**PA4388 (DUF2470 domain-containing protein), Pseudomonas aeruginosa**

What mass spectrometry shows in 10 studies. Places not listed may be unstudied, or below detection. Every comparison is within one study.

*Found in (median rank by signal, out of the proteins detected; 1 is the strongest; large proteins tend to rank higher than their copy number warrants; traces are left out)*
- cultured cells	rank 750 of 2800 (9 studies, middle half 650 to 1100)
- cultured cells (Pseudomonas aeruginosa with Pseudomonas phage phiKZ)	rank 1300 of 3300 (1 study)
- intracellular in epithelial cells (Pseudomonas aeruginosa with Homo sapiens)	rank 1800 of 4200 (1 study)
- cultured cells (Pseudomonas aeruginosa with Pseudomonas phage WCHPA-P1)	rank 1700 of 3400 (1 study)

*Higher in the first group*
- oxaborole-resistant mutant 5 vs wild type [Pseudomonas aeruginosa cultured in LB medium to early stationary phase]: 1.5-fold (n=4)

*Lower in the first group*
- carbenicillin (4 h) vs untreated 4 h control [Pseudomonas aeruginosa clinical isolate LESB58 grown in cation-adjusted Mueller-Hinton broth]: 1.8-fold (n=4)